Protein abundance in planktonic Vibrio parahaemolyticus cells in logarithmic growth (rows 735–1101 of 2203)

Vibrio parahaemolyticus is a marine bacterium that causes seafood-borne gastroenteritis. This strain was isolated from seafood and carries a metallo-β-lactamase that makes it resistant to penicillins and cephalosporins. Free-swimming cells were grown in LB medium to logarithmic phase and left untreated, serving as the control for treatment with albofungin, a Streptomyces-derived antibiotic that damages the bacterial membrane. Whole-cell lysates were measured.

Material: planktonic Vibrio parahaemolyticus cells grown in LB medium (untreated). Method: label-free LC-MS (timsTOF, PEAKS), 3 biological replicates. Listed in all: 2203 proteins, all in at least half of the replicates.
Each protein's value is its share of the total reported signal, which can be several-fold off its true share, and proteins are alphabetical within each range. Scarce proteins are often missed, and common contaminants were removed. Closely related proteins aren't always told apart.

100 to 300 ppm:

| gene or accession | protein name |
| --- | --- |
| argR | transcriptional regulator ArgR |
| bioD | dethiobiotin synthase |
| ccmE | cytochrome c maturation protein CcmE |
| ccoO | cytochrome-c oxidase cbb3-type subunit II |
| corC | CNNM family magnesium/cobalt transport protein CorC |
| cpdA | 3' 5'-cyclic-AMP phosphodiesterase |
| cyaY | iron donor protein CyaY |
| cysC | adenylyl-sulfate kinase |
| dapE | succinyl-diaminopimelate desuccinylase |
| dld | D-lactate dehydrogenase |
| dnaN | DNA polymerase III subunit beta |
| dusA | tRNA dihydrouridine(20/20a) synthase DusA |
| fadJ | fatty acid oxidation complex subunit alpha FadJ |
| fre | NAD(P)H-flavin reductase |
| gshA | glutamate--cysteine ligase |
| hemH | ferrochelatase |
| hemN | oxygen-independent coproporphyrinogen III oxidase |
| hmpA | NO-inducible flavohemoprotein |
| hscB | co-chaperone HscB |
| iscA | iron-sulfur cluster assembly protein IscA |
| ispH | 4-hydroxy-3-methylbut-2-enyl diphosphate reductase |
| ligA | NAD-dependent DNA ligase LigA |
| lptE | LPS assembly lipoprotein LptE |
| ltaE | low-specificity L-threonine aldolase |
| lysC | lysine-sensitive aspartokinase 3 |
| menC | o-succinylbenzoate synthase |
| miaA | tRNA (adenosine(37)-N6)-dimethylallyltransferase MiaA |
| modA | molybdate ABC transporter substrate-binding protein |
| mpl | UDP-N-acetylmuramate:L-alanyl-gamma-D-glutamyl-meso-diaminopimelate ligase |
| nadC | carboxylating nicotinate-nucleotide diphosphorylase |
| nagB | glucosamine-6-phosphate deaminase |
| nrdD | anaerobic ribonucleoside-triphosphate reductase |
| nrdR | transcriptional regulator NrdR |
| NZ_MQUE01000001.1_prot_WP_005454910.1_55 | TerB family tellurite resistance protein |
| NZ_MQUE01000001.1_prot_WP_005457108.1_17 | S1-like domain-containing RNA-binding protein |
| NZ_MQUE01000001.1_prot_WP_005464216.1_19 | TolC family outer membrane protein |
| NZ_MQUE01000001.1_prot_WP_005483427.1_66 | porin family protein |
| NZ_MQUE01000001.1_prot_WP_029804056.1_11 | 4Fe-4S dicluster domain-containing protein |
| NZ_MQUE01000001.1_prot_WP_029805472.1_30 | LTA synthase family protein |
| NZ_MQUE01000001.1_prot_WP_029805611.1_30 | carboxypeptidase M32 |
| NZ_MQUE01000002.1_prot_WP_005478552.1_17 | aspartate kinase |
| NZ_MQUE01000002.1_prot_WP_005484120.1_17 | cell division protein ZapA |
| NZ_MQUE01000002.1_prot_WP_029804686.1_18 | N N'-diacetylchitobiose phosphorylase |
| NZ_MQUE01000003.1_prot_WP_005450744.1_34 | thymidine kinase |
| NZ_MQUE01000003.1_prot_WP_005454528.1_37 | co-chaperone YbbN |
| NZ_MQUE01000003.1_prot_WP_005456273.1_35 | ABC transporter substrate-binding protein |
| NZ_MQUE01000003.1_prot_WP_005461138.1_35 | CBS domain-containing protein |
| NZ_MQUE01000003.1_prot_WP_005481899.1_35 | methyl-accepting chemotaxis protein |
| NZ_MQUE01000003.1_prot_WP_015296577.1_33 | 2OG-Fe dioxygenase family protein |
| NZ_MQUE01000003.1_prot_WP_029805348.1_33 | DUF3581 domain-containing protein |
| NZ_MQUE01000003.1_prot_WP_029805556.1_33 | DUF945 family protein |
| NZ_MQUE01000003.1_prot_WP_029806721.1_33 | cysteine desulfurase-like protein |
| NZ_MQUE01000007.1_prot_4457 | YicC family protein |
| NZ_MQUE01000007.1_prot_WP_005487540.1_43 | accessory factor UbiK family protein |
| NZ_MQUE01000007.1_prot_WP_029804909.1_43 | bifunctional 4-hydroxy-2-oxoglutarate aldolase/2-dehydro-3-deoxy-phosphogluconate aldolase |
| NZ_MQUE01000008.1_prot_WP_005479532.1_45 | YfcL family protein |
| NZ_MQUE01000008.1_prot_WP_021453433.1_45 | 4-phosphoerythronate dehydrogenase |
| NZ_MQUE01000014.1_prot_WP_005459389.1_63 | sodium:alanine symporter family protein |
| NZ_MQUE01000014.1_prot_WP_005477897.1_67 | carbon starvation protein A |
| NZ_MQUE01000014.1_prot_WP_029803668.1_41 | polysaccharide biosynthesis protein |
| NZ_MQUE01000014.1_prot_WP_029804729.1_65 | thymidylate synthase |
| NZ_MQUE01000015.1_prot_WP_005455347.1_79 | SPOR domain-containing protein |
| NZ_MQUE01000015.1_prot_WP_029804951.1_76 | M48 family metallopeptidase |
| NZ_MQUE01000016.1_prot_WP_005458380.1_10 | dicarboxylate/amino acid:cation symporter |
| NZ_MQUE01000016.1_prot_WP_005462904.1_89 | N-acetyltransferase |
| NZ_MQUE01000016.1_prot_WP_021452926.1_99 | rhodanese-related sulfurtransferase |
| NZ_MQUE01000016.1_prot_WP_029804292.1_10 | YdcF family protein |
| NZ_MQUE01000017.1_prot_WP_005461733.1_14 | NAD(P)H nitroreductase |
| NZ_MQUE01000017.1_prot_WP_005494587.1_13 | chemotaxis protein CheV |
| NZ_MQUE01000017.1_prot_WP_017447818.1_14 | DUF1315 family protein |
| NZ_MQUE01000017.1_prot_WP_021448871.1_12 | CinA family nicotinamide mononucleotide deamidase-related protein |
| NZ_MQUE01000017.1_prot_WP_029803698.1_12 | TolC family protein |
| NZ_MQUE01000017.1_prot_WP_029804651.1_14 | D-hexose-6-phosphate mutarotase |
| NZ_MQUE01000018.1_prot_WP_021449774.1_15 | ABC transporter ATP-binding protein |
| NZ_MQUE01000018.1_prot_WP_029804600.1_15 | DUF1338 domain-containing protein |
| NZ_MQUE01000019.1_prot_WP_029798294.1_16 | adenosine deaminase |
| NZ_MQUE01000020.1_prot_WP_005454162.1_25 | arylsulfatase |
| NZ_MQUE01000020.1_prot_WP_005463973.1_21 | PTS sugar transporter subunit IIA |
| NZ_MQUE01000020.1_prot_WP_005481466.1_22 | DUF3012 domain-containing protein |
| NZ_MQUE01000020.1_prot_WP_025605095.1_20 | oligopeptidase B |
| NZ_MQUE01000020.1_prot_WP_029803781.1_22 | fructose PTS transporter subunit IIA |
| NZ_MQUE01000023.1_prot_WP_005455950.1_29 | DUF3622 domain-containing protein |
| NZ_MQUE01000023.1_prot_WP_005455994.1_29 | DUF3332 domain-containing protein |
| NZ_MQUE01000028.1_prot_WP_005458563.1_31 | hypothetical protein |
| NZ_MQUE01000032.1_prot_WP_005481188.1_38 | amino acid ABC transporter ATP-binding protein |
| NZ_MQUE01000034.1_prot_WP_005462979.1_39 | chromosome segregation ATPase |
| NZ_MQUE01000034.1_prot_WP_005463052.1_38 | NAD(P)-dependent oxidoreductase |
| NZ_MQUE01000034.1_prot_WP_029803897.1_39 | methyl-accepting chemotaxis protein |
| NZ_MQUE01000044.1_prot_WP_005461712.1_41 | type IV pilus twitching motility protein PilT |
| plsB | glycerol-3-phosphate 1-O-acyltransferase PlsB |
| pyrE | orotate phosphoribosyltransferase |
| rnc | ribonuclease III |
| rpsU | 30S ribosomal protein S21 |
| surE | 5'/3'-nucleotidase SurE |
| tolB | Tol-Pal system beta propeller repeat protein TolB |
| toxR | transcriptional regulator ToxR |
| trpA | tryptophan synthase subunit alpha |
| trpB | tryptophan synthase subunit beta |
| tsaB | tRNA (adenosine(37)-N6)-threonylcarbamoyltransferase complex dimerization subunit type 1 TsaB |
| tsaD | tRNA (adenosine(37)-N6)-threonylcarbamoyltransferase complex transferase subunit TsaD |
| tusA | sulfurtransferase TusA |
| typA | translational GTPase TypA |
| ubiG | bifunctional 2-polyprenyl-6-hydroxyphenol methylase/3-demethylubiquinol 3-O-methyltransferase UbiG |
| uvrD | DNA helicase II |
| vpsR | cyclic-di-GMP-binding transcriptional regulator VpsR |
| ybaK | Cys-tRNA(Pro) deacylase |
| ygfZ | tRNA-modifying protein YgfZ |
| ylqF | ribosome biogenesis GTPase YlqF |

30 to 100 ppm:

| id | name |
| --- | --- |
| aceA | isocitrate lyase |
| apbC | iron-sulfur cluster carrier protein ApbC |
| arcB | aerobic respiration two-component sensor histidine kinase ArcB |
| aroA | 3-phosphoshikimate 1-carboxyvinyltransferase |
| aroB | 3-dehydroquinate synthase |
| aroC | chorismate synthase |
| aroG | 3-deoxy-7-phosphoheptulonate synthase AroG |
| asnB | asparagine synthase B |
| can | carbonate dehydratase |
| ccmI | c-type cytochrome biogenesis protein CcmI |
| cmoB | tRNA 5-methoxyuridine(34)/uridine 5-oxyacetic acid(34) synthase CmoB |
| coaE | dephospho-CoA kinase |
| crl | sigma factor-binding protein Crl |
| cysB | HTH-type transcriptional regulator CysB |
| cysE | serine O-acetyltransferase |
| dnaE | DNA polymerase III subunit alpha |
| dnaX | DNA polymerase III subunit gamma/tau |
| elbB | isoprenoid biosynthesis glyoxalase ElbB |
| epmA | elongation factor P--(R)-beta-lysine ligase |
| era |  |
| fadB | fatty acid oxidation complex subunit alpha FadB |
| fadD | long-chain-fatty-acid--CoA ligase FadD |
| fdh3B | formate dehydrogenase FDH3 subunit beta |
| fis | DNA-binding transcriptional regulator Fis |
| fkpB | FKBP-type peptidyl-prolyl cis-trans isomerase |
| fldB | flavodoxin FldB |
| flhF | flagellar biosynthesis protein FlhF |
| fliL | flagellar basal body-associated protein FliL |
| fliN | flagellar motor switch protein FliN |
| fliS | flagellar export chaperone FliS |
| folP | dihydropteroate synthase |
| frsA | esterase FrsA |
| fruA | PTS fructose transporter subunit IIBC |
| glgX | glycogen debranching protein GlgX |
| gloB | hydroxyacylglutathione hydrolase |
| gltB | glutamate synthase large subunit |
| gmk | guanylate kinase |
| hcp | hydroxylamine reductase |
| hemF | oxygen-dependent coproporphyrinogen oxidase |
| hisG | ATP phosphoribosyltransferase |
| hutH | histidine ammonia-lyase |
| ilvC | ketol-acid reductoisomerase |
| iscX | Fe-S cluster assembly protein IscX |
| ispA | (2E 6E)-farnesyl diphosphate synthase |
| kdsB | 3-deoxy-manno-octulosonate cytidylyltransferase |
| lepB | signal peptidase I |
| lhgO | L-2-hydroxyglutarate oxidase |
| lptA | lipopolysaccharide transport periplasmic protein LptA |
| lptB | LPS export ABC transporter ATP-binding protein |
| malT | HTH-type transcriptional regulator MalT |
| manA | mannose-6-phosphate isomerase class I |
| metN | methionine ABC transporter ATP-binding protein MetN |
| mfd | transcription-repair coupling factor |
| minC | septum site-determining protein MinC |
| moaC | cyclic pyranopterin monophosphate synthase MoaC |
| moaD | molybdopterin synthase sulfur carrier subunit |
| moaE | molybdopterin synthase catalytic subunit MoaE |
| mshL | pilus (MSHA type) biogenesis protein MshL |
| mukF | chromosome partition protein MukF |
| murQ | N-acetylmuramic acid 6-phosphate etherase |
| nagA | N-acetylglucosamine-6-phosphate deacetylase |
| nfo | deoxyribonuclease IV |
| nirB | nitrite reductase large subunit NirB |
| nudF | ADP-ribose diphosphatase |
| NZ_MQUE01000001.1_prot_WP_005396179.1_11 | formate dehydrogenase accessory sulfurtransferase FdhD |
| NZ_MQUE01000001.1_prot_WP_005495014.1_14 | FixH family protein |
| NZ_MQUE01000001.1_prot_WP_020840658.1_89 | riboflavin synthase |
| NZ_MQUE01000001.1_prot_WP_021453008.1_19 | OmpA family protein |
| NZ_MQUE01000001.1_prot_WP_021453162.1_20 | Cof-type HAD-IIB family hydrolase |
| NZ_MQUE01000001.1_prot_WP_021822766.1_48 | DNA-3-methyladenine glycosylase I |
| NZ_MQUE01000001.1_prot_WP_025510505.1_19 | methyl-accepting chemotaxis protein |
| NZ_MQUE01000002.1_prot_1950 | DeoR/GlpR family transcriptional regulator |
| NZ_MQUE01000002.1_prot_WP_005391765.1_19 | YaeP family protein |
| NZ_MQUE01000002.1_prot_WP_005456580.1_19 | NADH:ubiquinone reductase (Na(+)-transporting) subunit B |
| NZ_MQUE01000002.1_prot_WP_015297176.1_19 | methyltransferase |
| NZ_MQUE01000002.1_prot_WP_017447752.1_19 | peptidylprolyl isomerase |
| NZ_MQUE01000002.1_prot_WP_025522552.1_20 | DUF2066 domain-containing protein |
| NZ_MQUE01000002.1_prot_WP_029795537.1_20 | tellurite resistance TerB family protein |
| NZ_MQUE01000002.1_prot_WP_029804540.1_17 | FAD-dependent 2-octaprenylphenol hydroxylase |
| NZ_MQUE01000002.1_prot_WP_029805373.1_19 | DUF3413 domain-containing protein |
| NZ_MQUE01000002.1_prot_WP_029806172.1_20 | ArsC family reductase |
| NZ_MQUE01000003.1_prot_WP_005378451.1_35 | Trm112 family protein |
| NZ_MQUE01000003.1_prot_WP_005456243.1_35 | YcfL family protein |
| NZ_MQUE01000003.1_prot_WP_005456280.1_35 | DUF3360 family protein |
| NZ_MQUE01000003.1_prot_WP_005456899.1_36 | WHG domain-containing protein |
| NZ_MQUE01000003.1_prot_WP_005456922.1_36 | pyridoxal phosphate-dependent aminotransferase |
| NZ_MQUE01000003.1_prot_WP_005457487.1_36 | phosphopantetheine-binding protein |
| NZ_MQUE01000003.1_prot_WP_005460588.1_36 | lipoprotein |
| NZ_MQUE01000003.1_prot_WP_005462331.1_34 | ATP-binding cassette domain-containing protein |
| NZ_MQUE01000003.1_prot_WP_005462414.1_33 | DUF2913 family protein |
| NZ_MQUE01000003.1_prot_WP_021449347.1_35 | peptidoglycan binding protein CsiV |
| NZ_MQUE01000003.1_prot_WP_021453313.1_34 | methyl-accepting chemotaxis protein |
| NZ_MQUE01000003.1_prot_WP_024701103.1_32 | homogentisate 1 2-dioxygenase |
| NZ_MQUE01000003.1_prot_WP_025503107.1_35 | pseudouridine synthase |
| NZ_MQUE01000003.1_prot_WP_025611268.1_34 | alpha-galactosidase |
| NZ_MQUE01000003.1_prot_WP_029804017.1_32 | nucleoside triphosphate pyrophosphohydrolase family protein |
| NZ_MQUE01000003.1_prot_WP_029804347.1_32 | YjjI family glycine radical enzyme |
| NZ_MQUE01000003.1_prot_WP_029804638.1_36 | TRAP transporter substrate-binding protein |
| NZ_MQUE01000003.1_prot_WP_029805350.1_33 | DUF3334 family protein |
| NZ_MQUE01000003.1_prot_WP_029805929.1_34 | DNA translocase FtsK |
| NZ_MQUE01000003.1_prot_WP_029806678.1_35 | zinc/cadmium/mercury/lead-transporting ATPase |
| NZ_MQUE01000003.1_prot_WP_029846453.1_34 | YecA family protein |
| NZ_MQUE01000004.1_prot_WP_005381269.1_40 | chemotaxis protein CheX |
| NZ_MQUE01000006.1_prot_WP_005455109.1_42 | 1-acylglycerol-3-phosphate O-acyltransferase |
| NZ_MQUE01000006.1_prot_WP_005456306.1_42 | GspE/PulE family protein |
| NZ_MQUE01000006.1_prot_WP_005478835.1_42 | phospholipid-binding protein MlaC |
| NZ_MQUE01000006.1_prot_WP_005484866.1_42 | RNA polymerase factor sigma-54 |
| NZ_MQUE01000006.1_prot_WP_020841345.1_41 | sodium:proton antiporter |
| NZ_MQUE01000006.1_prot_WP_029804543.1_42 | D-2-hydroxyacid dehydrogenase |
| NZ_MQUE01000007.1_prot_WP_005456848.1_43 | SCP2 domain-containing protein |
| NZ_MQUE01000007.1_prot_WP_005478649.1_43 | cytochrome c4 |
| NZ_MQUE01000007.1_prot_WP_025510379.1_43 | cytochrome c5 family protein |
| NZ_MQUE01000007.1_prot_WP_029803640.1_44 | porin family protein |
| NZ_MQUE01000007.1_prot_WP_029804596.1_44 | glycosyltransferase family 9 protein |
| NZ_MQUE01000007.1_prot_WP_029806002.1_44 | RimK/LysX family protein |
| NZ_MQUE01000008.1_prot_WP_005457723.1_45 | DsbE family thiol:disulfide interchange protein |
| NZ_MQUE01000008.1_prot_WP_017447791.1_45 | chemotaxis response regulator protein-glutamate methylesterase |
| NZ_MQUE01000008.1_prot_WP_021486928.1_45 | NAD(P)H-dependent oxidoreductase |
| NZ_MQUE01000008.1_prot_WP_029803908.1_45 | flagellar hook-length control protein FliK |
| NZ_MQUE01000014.1_prot_WP_005453781.1_54 | SIMPL domain-containing protein |
| NZ_MQUE01000014.1_prot_WP_005453786.1_53 | DeoR family transcriptional regulator |
| NZ_MQUE01000014.1_prot_WP_005454686.1_49 | universal stress protein |
| NZ_MQUE01000014.1_prot_WP_005458175.1_58 | phosphoheptose isomerase |
| NZ_MQUE01000014.1_prot_WP_005460312.1_68 | outer membrane protein assembly factor BamD |
| NZ_MQUE01000014.1_prot_WP_005480580.1_52 | acetolactate synthase 3 large subunit |
| NZ_MQUE01000014.1_prot_WP_005489530.1_48 | autotransporter assembly complex protein TamA |
| NZ_MQUE01000014.1_prot_WP_015296247.1_62 | hypothetical protein |
| NZ_MQUE01000014.1_prot_WP_020904298.1_46 | peptidoglycan-binding protein LysM |
| NZ_MQUE01000014.1_prot_WP_025591765.1_58 | BON domain-containing protein |
| NZ_MQUE01000015.1_prot_WP_005455294.1_79 | D-alanine--D-alanine ligase |
| NZ_MQUE01000015.1_prot_WP_005460945.1_82 | endonuclease/exonuclease/phosphatase family protein |
| NZ_MQUE01000015.1_prot_WP_005460998.1_80 | HlyU family transcriptional regulator |
| NZ_MQUE01000015.1_prot_WP_005498809.1_75 | LysR substrate-binding domain-containing protein |
| NZ_MQUE01000015.1_prot_WP_005498926.1_84 | ketoacyl-ACP synthase III |
| NZ_MQUE01000015.1_prot_WP_017447582.1_74 | inosine/guanosine kinase |
| NZ_MQUE01000015.1_prot_WP_029804417.1_78 | FAD-dependent oxidoreductase |
| NZ_MQUE01000016.1_prot_WP_005374924.1_98 | oxygen-insensitive NAD(P)H-dependent nitroreductase NfsB |
| NZ_MQUE01000016.1_prot_WP_005458304.1_10 | SCO family protein |
| NZ_MQUE01000016.1_prot_WP_005460834.1_12 | bifunctional 4-hydroxy-2-oxoglutarate aldolase/2-dehydro-3-deoxy-phosphogluconate aldolase |
| NZ_MQUE01000016.1_prot_WP_005462897.1_90 | ATP-binding protein |
| NZ_MQUE01000016.1_prot_WP_005464927.1_11 | DUF413 domain-containing protein |
| NZ_MQUE01000016.1_prot_WP_005464991.1_11 | pyrimidine/purine nucleoside phosphorylase |
| NZ_MQUE01000016.1_prot_WP_005499754.1_87 | DEAD/DEAH box helicase |
| NZ_MQUE01000016.1_prot_WP_015313668.1_10 | methyl-accepting chemotaxis protein |
| NZ_MQUE01000016.1_prot_WP_020838274.1_10 | hypothetical protein |
| NZ_MQUE01000016.1_prot_WP_020838338.1_11 | DUF3346 domain-containing protein |
| NZ_MQUE01000016.1_prot_WP_024702187.1_10 | M20 family metallopeptidase |
| NZ_MQUE01000016.1_prot_WP_025793590.1_10 | hypothetical protein |
| NZ_MQUE01000016.1_prot_WP_029804307.1_10 | arginine deiminase-related protein |
| NZ_MQUE01000016.1_prot_WP_029804534.1_10 | alpha-amylase |
| NZ_MQUE01000016.1_prot_WP_029806249.1_90 | prolyl oligopeptidase family serine peptidase |
| NZ_MQUE01000016.1_prot_WP_029845723.1_87 | methyl-accepting chemotaxis protein |
| NZ_MQUE01000016.1_prot_WP_049874829.1_86 | BatD family protein |
| NZ_MQUE01000017.1_prot_WP_005460098.1_14 | VOC family protein |
| NZ_MQUE01000017.1_prot_WP_005465080.1_12 | HI1450 family dsDNA-mimic protein |
| NZ_MQUE01000017.1_prot_WP_005465083.1_12 | threonylcarbamoyl-AMP synthase |
| NZ_MQUE01000017.1_prot_WP_005481648.1_12 | YciI family protein |
| NZ_MQUE01000017.1_prot_WP_015297072.1_14 | DUF3413 domain-containing protein |
| NZ_MQUE01000017.1_prot_WP_021823170.1_13 | YchF/TatD family DNA exonuclease |
| NZ_MQUE01000017.1_prot_WP_025502101.1_14 | hypothetical protein |
| NZ_MQUE01000017.1_prot_WP_029804902.1_13 | ABC transporter ATP-binding protein |
| NZ_MQUE01000017.1_prot_WP_029805727.1_14 | DNA topoisomerase III |
| NZ_MQUE01000017.1_prot_WP_029806860.1_14 | SDR family oxidoreductase |
| NZ_MQUE01000018.1_prot_WP_023583858.1_15 | methyl-accepting chemotaxis protein |
| NZ_MQUE01000018.1_prot_WP_029805075.1_14 | acetyltransferase |
| NZ_MQUE01000019.1_prot_WP_005463501.1_17 | chaperone NapD |
| NZ_MQUE01000019.1_prot_WP_005485131.1_17 | cytidine/deoxycytidylate deaminase family protein |
| NZ_MQUE01000019.1_prot_WP_011106440.1_17 | nitrate reductase cytochrome c-type subunit |
| NZ_MQUE01000019.1_prot_WP_025622772.1_16 | phosphoethanolamine--lipid A transferase |
| NZ_MQUE01000019.1_prot_WP_029806563.1_16 | MarR family transcriptional regulator |
| NZ_MQUE01000020.1_prot_WP_005373831.1_22 | spermidine/putrescine ABC transporter substrate-binding protein |
| NZ_MQUE01000020.1_prot_WP_005464081.1_22 | kinase/pyrophosphorylase |
| NZ_MQUE01000020.1_prot_WP_005464155.1_22 | copper resistance protein NlpE |
| NZ_MQUE01000020.1_prot_WP_005467110.1_20 | YibL family ribosome-associated protein |
| NZ_MQUE01000020.1_prot_WP_005477561.1_25 | haloacid dehalogenase-like hydrolase |
| NZ_MQUE01000020.1_prot_WP_005479230.1_23 | PAS factor family protein |
| NZ_MQUE01000020.1_prot_WP_005481539.1_22 | rhodanese-like domain-containing protein |
| NZ_MQUE01000020.1_prot_WP_005482719.1_24 | DEAD/DEAH box helicase |
| NZ_MQUE01000020.1_prot_WP_005482748.1_24 | IclR family transcriptional regulator |
| NZ_MQUE01000020.1_prot_WP_017447976.1_22 | nicotinamidase |
| NZ_MQUE01000020.1_prot_WP_020841689.1_20 | glycerophosphoryl diester phosphodiesterase |
| NZ_MQUE01000020.1_prot_WP_021821404.1_23 | PLP-dependent aminotransferase family protein |
| NZ_MQUE01000020.1_prot_WP_029803783.1_22 | fructose-specific PTS transporter subunit EIIC |
| NZ_MQUE01000020.1_prot_WP_029804478.1_20 | MotA/TolQ/ExbB proton channel family protein |
| NZ_MQUE01000020.1_prot_WP_029805090.1_26 | chemotaxis protein |
| NZ_MQUE01000020.1_prot_WP_029805662.1_23 | hybrid-cluster NAD(P)-dependent oxidoreductase |
| NZ_MQUE01000020.1_prot_WP_029806937.1_24 | FKBP-type peptidyl-prolyl cis-trans isomerase |
| NZ_MQUE01000020.1_prot_WP_029862192.1_21 | tryptophanase |
| NZ_MQUE01000022.1_prot_WP_020837920.1_26 | methyl-accepting chemotaxis protein |
| NZ_MQUE01000022.1_prot_WP_029803615.1_28 | DUF1840 domain-containing protein |
| NZ_MQUE01000022.1_prot_WP_029803636.1_28 | FAD-binding protein |
| NZ_MQUE01000022.1_prot_WP_029805847.1_28 | aldo/keto reductase family oxidoreductase |
| NZ_MQUE01000022.1_prot_WP_029805915.1_26 | succinylglutamate desuccinylase/aspartoacylase family protein |
| NZ_MQUE01000023.1_prot_WP_005381641.1_29 | SRPBCC family protein |
| NZ_MQUE01000023.1_prot_WP_005454020.1_28 | flagellar basal body P-ring protein FlgI |
| NZ_MQUE01000023.1_prot_WP_005456001.1_29 | NCS2 family permease |
| NZ_MQUE01000023.1_prot_WP_005462297.1_28 | chemotaxis protein CheV |
| NZ_MQUE01000023.1_prot_WP_005496305.1_30 | O-acetylhomoserine aminocarboxypropyltransferase/cysteine synthase |
| NZ_MQUE01000023.1_prot_WP_011105705.1_29 | transcriptional regulator GcvA |
| NZ_MQUE01000023.1_prot_WP_020840215.1_28 | DUF2057 domain-containing protein |
| NZ_MQUE01000023.1_prot_WP_031822845.1_30 | CBS domain-containing protein |
| NZ_MQUE01000023.1_prot_WP_077345911.1_30 | alanine:cation symporter family protein |
| NZ_MQUE01000027.1_prot_WP_005456452.1_31 | hemolysin family protein |
| NZ_MQUE01000032.1_prot_WP_005458453.1_38 | ParA family protein |
| NZ_MQUE01000034.1_prot_WP_005463060.1_38 | TetR/AcrR family transcriptional regulator |
| NZ_MQUE01000035.1_prot_3958 | phosphatase |
| NZ_MQUE01000035.1_prot_WP_005459102.1_39 | ArsJ-associated glyceraldehyde-3-phosphate dehydrogenase |
| NZ_MQUE01000042.1_prot_WP_025556317.1_41 | M3 family metallopeptidase |
| NZ_MQUE01000044.1_prot_WP_005461710.1_41 | YggS family pyridoxal phosphate-dependent enzyme |
| NZ_MQUE01000044.1_prot_WP_005482466.1_41 | DNA methylase |
| ompW | outer membrane protein OmpW |
| oppF | murein tripeptide/oligopeptide ABC transporter ATP binding protein OppF |
| pabB | aminodeoxychorismate synthase component I |
| pdxH | pyridoxamine 5'-phosphate oxidase |
| pncB | nicotinate phosphoribosyltransferase |
| ppnN | nucleotide 5'-monophosphate nucleosidase PpnN |
| pqiB | intermembrane transport protein PqiB |
| prmC | peptide chain release factor N(5)-glutamine methyltransferase |
| pssA | CDP-diacylglycerol--serine O-phosphatidyltransferase |
| queC | 7-cyano-7-deazaguanine synthase QueC |
| queF | NADPH-dependent 7-cyano-7-deazaguanine reductase QueF |
| radA | DNA repair protein RadA |
| rbsD | D-ribose pyranase |
| recJ | single-stranded-DNA-specific exonuclease RecJ |
| rep | DNA helicase Rep |
| rfbB | dTDP-glucose 4 6-dehydratase |
| ribA | GTP cyclohydrolase II |
| ribF | bifunctional riboflavin kinase/FAD synthetase |
| rimM | ribosome maturation factor RimM |
| rlmE | 23S rRNA (uridine(2552)-2'-O)-methyltransferase RlmE |
| rmf | ribosome modulation factor |
| rnk | nucleoside diphosphate kinase regulator |
| rpoE | RNA polymerase sigma factor RpoE |
| rseB | sigma-E factor regulatory protein RseB |
| rsgA | small ribosomal subunit biogenesis GTPase RsgA |
| rsmB | 16S rRNA (cytosine(967)-C(5))-methyltransferase RsmB |
| rsmD | 16S rRNA (guanine(966)-N(2))-methyltransferase RsmD |
| rsmH | 16S rRNA (cytosine(1402)-N(4))-methyltransferase RsmH |
| rsmI | 16S rRNA (cytidine(1402)-2'-O)-methyltransferase |
| ruvB | Holliday junction branch migration DNA helicase RuvB |
| secF | protein translocase subunit SecF |
| serB | phosphoserine phosphatase |
| tatB | Sec-independent protein translocase protein TatB |
| tolQ | protein TolQ |
| torA | trimethylamine-N-oxide reductase TorA |
| torR | two-component system response regulator TorR |
| toxS | transmembrane regulator ToxS |
| trmL | tRNA (uridine(34)/cytosine(34)/5-carboxymethylaminomethyluridine(34)-2'-O)-methyltransferase TrmL |
| trpR | trp operon repressor |
| truB | tRNA pseudouridine(55) synthase TruB |
| truD | tRNA pseudouridine(13) synthase TruD |
| tyrA | bifunctional chorismate mutase/prephenate dehydrogenase |
| tyrR | transcriptional regulator TyrR |
| ubiB | ubiquinone biosynthesis regulatory protein kinase UbiB |
| ung | uracil-DNA glycosylase |
| uvrB | excinuclease ABC subunit UvrB |
| xthA | exodeoxyribonuclease III |
| yfcE | phosphodiesterase |
| yihA | ribosome biogenesis GTP-binding protein YihA/YsxC |